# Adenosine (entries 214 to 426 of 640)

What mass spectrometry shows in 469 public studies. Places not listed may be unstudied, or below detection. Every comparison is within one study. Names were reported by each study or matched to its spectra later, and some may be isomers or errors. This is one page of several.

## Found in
• cerebellum (Homo sapiens); 1 study
• inferior temporal gyrus (Homo sapiens); 1 study
• ICC21 cells (Homo sapiens); 1 study
• tumor-associated myeloid cells (Homo sapiens); 1 study
• esophagus (Homo sapiens); 1 study
• KURAMOCHI cells (Homo sapiens); 1 study
• CD8 CAR-T cells (Homo sapiens); 1 study
• primary tumor (Homo sapiens); 1 study
• metastatic tumor (Homo sapiens); 1 study
• JHOC-5 cells (Homo sapiens); 1 study
• skin-derived cells (Homo sapiens); 1 study
• MDA-MB-453 cells (Homo sapiens); 1 study
• lymphoblastoid cells (Homo sapiens); 1 study
• HT-1080 cells (Homo sapiens); 1 study
• lung tumor (Homo sapiens); 1 study
• T cells (Homo sapiens); 1 study
• MIA PaCa-2 cells (Homo sapiens); 1 study
• HEK293 cells (Homo sapiens); 1 study
• iPSC-derived microglia (Homo sapiens); 1 study
• red blood cells (Homo sapiens with Plasmodium falciparum); 1 study
• blood (Homo sapiens); 1 study
• vitreous humor (Homo sapiens); 1 study
• red blood cells (Homo sapiens with Babesia divergens); 1 study
• IMR-90 cells (Homo sapiens); 1 study
• H1299 cells (Homo sapiens); 1 study
• A-498 cells (Homo sapiens); 1 study
• UMRC-2 cells (Homo sapiens); 1 study
• UMRC-6 cells (Homo sapiens); 1 study
• clear cell renal cell carcinoma (Homo sapiens); 1 study
• kidney (Homo sapiens); 1 study
• right atrium (Homo sapiens); 1 study
• cerebral cortex (Homo sapiens); 1 study
• 143B cells (Homo sapiens); 1 study
• glioma stem cells (Homo sapiens); 1 study
• pyloric caeca (Kyphosus cinerascens); 1 study
• edible part (Lactuca sativa); 1 study
• leaf (Lactuca sativa); 1 study
• liver (Macaca fascicularis); 1 study
• hepatic portal vein serum (Macaca fascicularis); 1 study
• edible part (Malus domestica); 1 study
• fruit (Malus domestica); 1 study
• pupa (Megachile rotundata); 1 study
• brain (Mesocricetus auratus); 1 study
• cecal contents (Mesocricetus auratus); 1 study
• juvenile (Metacarcinus magister); 1 study
• cultured cells (Methanococcus maripaludis); 1 study
• cultured cells (Mortierella alpina); 1 study
• gut (Mus musculus); 1 study
• duodenum content (Mus musculus); 1 study
• trachea (Mus musculus); 1 study
• gallbladder (Mus musculus); 1 study
• ileum (Mus musculus); 1 study
• pancreas (Mus musculus); 1 study
• adrenal gland (Mus musculus); 1 study
• urinary bladder (Mus musculus); 1 study
• ovary (Mus musculus); 1 study
• cervix (Mus musculus); 1 study
• uterus (Mus musculus); 1 study
• vagina (Mus musculus); 1 study
• embryonic fibroblasts (Mus musculus); 1 study
• embryonic stem cells (Mus musculus); 1 study
• induced pluripotent stem cells (Mus musculus); 1 study
• bone marrow (Mus musculus); 1 study
• hindbrain (Mus musculus); 1 study
• feces (Mus musculus with Bacteroides acidifaciens); 1 study
• feces (Mus musculus with Clostridia); 1 study
• feces (Mus musculus with Escherichia coli); 1 study
• NIH-3T3 cells (Mus musculus); 1 study
• hypothalamus (Mus musculus); 1 study
• nucleus accumbens (Mus musculus); 1 study
• cecal contents (Mus musculus with Clostridioides difficile); 1 study
• feces (Mus musculus with Clostridium sporogenes); 1 study
• soft tissue sarcoma (Mus musculus); 1 study
• cecal contents (Mus musculus with Bacteroides thetaiotaomicron with Clostridium sporogenes with Escherichia coli); 1 study
• cecal contents (Mus musculus with Bacteroides thetaiotaomicron with Clostridium sporogenes with Escherichia coli with Clostridioides difficile); 1 study
• cecal contents (Mus musculus with Bacteroides thetaiotaomicron with Collinsella aerofaciens with Eubacterium rectale with Parabacteroides distasonis with Edwardsiella tarda); 1 study
• cecal contents (Mus musculus with Bacteroides thetaiotaomicron with Collinsella aerofaciens with Eubacterium rectale with Parabacteroides distasonis with Edwardsiella tarda with Clostridium sporogenes); 1 study
• cecal contents (Mus musculus with Bacteroides thetaiotaomicron); 1 study
• cecal contents (Mus musculus with Anaerostipes sp.); 1 study
• cecal contents (Mus musculus with Citrobacter portucalensis); 1 study
• feces (Mus musculus with Bacteroides thetaiotaomicron with Collinsella aerofaciens with Eubacterium rectale with Parabacteroides distasonis with Edwardsiella tarda); 1 study
• feces (Mus musculus with Bacteroides thetaiotaomicron with Collinsella aerofaciens with Eubacterium rectale with Parabacteroides distasonis with Edwardsiella tarda with Clostridium sporogenes); 1 study
• feces (Mus musculus with Bacteroides thetaiotaomicron); 1 study
• feces (Mus musculus with Anaerostipes sp.); 1 study
• feces (Mus musculus with Citrobacter portucalensis); 1 study
• blood serum (Mus musculus with Bacteroides thetaiotaomicron with Collinsella aerofaciens with Eubacterium rectale with Parabacteroides distasonis with Edwardsiella tarda); 1 study
• blood serum (Mus musculus with Bacteroides thetaiotaomicron with Collinsella aerofaciens with Eubacterium rectale with Parabacteroides distasonis with Edwardsiella tarda with Clostridium sporogenes); 1 study
• blood serum (Mus musculus with Clostridium sporogenes); 1 study
• urine (Mus musculus with Bacteroides thetaiotaomicron with Collinsella aerofaciens with Eubacterium rectale with Parabacteroides distasonis with Edwardsiella tarda); 1 study
• urine (Mus musculus with Bacteroides thetaiotaomicron with Collinsella aerofaciens with Eubacterium rectale with Parabacteroides distasonis with Edwardsiella tarda with Clostridium sporogenes); 1 study
• urine (Mus musculus with Bacteroides thetaiotaomicron); 1 study
• urine (Mus musculus with Anaerostipes sp.); 1 study
• urine (Mus musculus with Citrobacter portucalensis); 1 study
• blood plasma (Mus musculus with Plasmodium chabaudi); 1 study
• macrophages (Mus musculus with Homo sapiens); 1 study
• peritoneal macrophages (Mus musculus with Homo sapiens); 1 study
• red blood cells (Mus musculus); 1 study
• duodenum (Mus musculus); 1 study
• 4T1 cells (Mus musculus); 1 study
• cecum (Mus musculus with Escherichia coli); 1 study
• hematopoietic stem and progenitor cells (Mus musculus); 1 study
• tumor-infiltrating neutrophils (Mus musculus); 1 study
• cecum (Mus musculus with microbial community); 1 study
• intestinal epithelial cells (Mus musculus); 1 study
• Fh1fl/fl cells (Mus musculus); 1 study
• Fh1-/- cells (Mus musculus); 1 study
• kidney epithelial cells (Mus musculus); 1 study
• subcutaneous adipose tissue (Mus musculus); 1 study
• mesenchymal stem cells (Mus musculus); 1 study
• spleen B cells (Mus musculus); 1 study
• hypothalamus neurons (Mus musculus); 1 study
• lung airways (Mus musculus); 1 study
• tumor-associated myeloid cells (Mus musculus); 1 study
• eye organoids (Mus musculus); 1 study
• large intestine contents (Mus musculus); 1 study
• small intestine contents (Mus musculus with Eggerthella lenta); 1 study
• dorsal root ganglion (Mus musculus); 1 study
• cultured kidney cells (Mus musculus); 1 study
• fetal brain (Mus musculus); 1 study
• fetal heart (Mus musculus); 1 study
• fetal liver (Mus musculus); 1 study
• placenta (Mus musculus); 1 study
• HY19636 cells (Mus musculus); 1 study
• small intestine (Mus musculus); 1 study
• colon mucosa (Mus musculus); 1 study
• extraocular muscle (Mus musculus); 1 study
• CAR-T cells (Mus musculus); 1 study
• CD8 CAR-T cells (Mus musculus); 1 study
• microglia (Mus musculus); 1 study
• stomach contents (Mus musculus); 1 study
• proximal small intestine contents (Mus musculus); 1 study
• mid small intestine contents (Mus musculus); 1 study
• distal small intestine contents (Mus musculus); 1 study
• white adipose tissue (Mus musculus); 1 study
• amygdala (Mus musculus); 1 study
• bronchoalveolar lavage fluid (Mus musculus); 1 study
• bone marrow-derived macrophages (Mus musculus with Escherichia coli); 1 study
• Pfa1 cells (Mus musculus); 1 study
• extensor digitorum longus muscle (Mus musculus); 1 study
• soleus muscle (Mus musculus); 1 study
• lung tumor-derived cell lines (Mus musculus); 1 study
• MPNST cell lines (Mus musculus); 1 study
• 3T3-L1 cells (Mus musculus); 1 study
• portal vein plasma (Mus musculus); 1 study
• small cell lung cancer cells (Mus musculus); 1 study
• T cells (Mus musculus); 1 study
• edible part (Musa acuminata); 1 study
• edible part (Ocimum basilicum); 1 study
• leaf (Ocimum basilicum); 1 study
• flag leaf (Oryza sativa); 1 study
• leaf (Oryza sativa); 1 study
• rumen fluid (Ovis aries); 1 study
• coral (Pavona decussata); 1 study
• edible part (Phaseolus vulgaris); 1 study
• fruit (Phoenix dactylifera); 1 study
• infected red blood cells (Plasmodium falciparum with Homo sapiens); 1 study
• cultured cells (Porphyromonas gingivalis); 1 study
• cultured cells (Prochlorococcus marinus); 1 study
• cultured cells (Prochlorococcus marinus with Prochlorococcus phage P-SSP7); 1 study
• cultured cells (Pseudomonas aeruginosa); 1 study
• brain (Rattus norvegicus); 1 study
• duodenum (Rattus norvegicus); 1 study
• ileum (Rattus norvegicus); 1 study
• urine (Rattus norvegicus); 1 study
• amniotic fluid (Rattus norvegicus); 1 study
• esophageal epithelium (Rattus norvegicus); 1 study
• cortex (Rattus norvegicus); 1 study
• gastrocnemius muscle (Rattus norvegicus); 1 study
• skeletal muscle (vastus lateralis) (Rattus norvegicus); 1 study
• kidney (Rattus norvegicus); 1 study
• adrenal gland (Rattus norvegicus); 1 study
• colon (Rattus norvegicus); 1 study
• spleen (Rattus norvegicus); 1 study
• ovary (Rattus norvegicus); 1 study
• lung (Rattus norvegicus); 1 study
• brown adipose tissue (Rattus norvegicus); 1 study
• white adipose tissue (Rattus norvegicus); 1 study
• vena cava (Rattus norvegicus); 1 study
• cerebrospinal fluid (Rattus norvegicus); 1 study
• cerebral cortex (Rattus norvegicus); 1 study
• cultured cells (Ruegeria pomeroyi); 1 study
• cultured cells (Salmonella enterica subsp. enterica serovar Typhimurium); 1 study
• adult female worms (Schistosoma mansoni); 1 study
• cultured cells (Sinorhizobium meliloti); 1 study
• leaf (Sisymbrium officinale); 1 study
• edible part (Solanum lycopersicum); 1 study
• fruit (Solanum lycopersicum); 1 study
• edible part (Solanum tuberosum); 1 study
• edible part (Spinacia oleracea); 1 study
• cultured cells (Staphylococcus aureus); 1 study
• cultured cells (Streptococcus gordonii); 1 study
• cultured cells (Streptococcus oralis); 1 study
• liver (Sus scrofa); 1 study
• cultured cells (Thermococcus kodakarensis); 1 study
• cultured cells (Thermococcus sp. AM4); 1 study
• cultured cells (Toxoplasma gondii); 1 study
• tachyzoites (Toxoplasma gondii); 1 study
• flag leaf (Triticum aestivum); 1 study
• cultured cells (Trypanosoma brucei brucei); 1 study
• seed (Vigna unguiculata); 1 study
• tadpole (Xenopus tropicalis); 1 study
• tail (Xenopus tropicalis); 1 study
• whole tadpole (Xenopus tropicalis); 1 study
• endosperm (Zea mays); 1 study
• kernel (Zea mays); 1 study
• shoot (Zea mays); 1 study
• edible part (Zea mays); 1 study
• leaf (Zea mays); 1 study
• gut (microbial community with Mus musculus); 1 study
• small intestine contents (microbial community with Mus musculus); 1 study
• cecal contents (microbial community with Mus musculus); 1 study
• feces (microbial community); 1 study
• built environment surfaces (microbial community); 1 study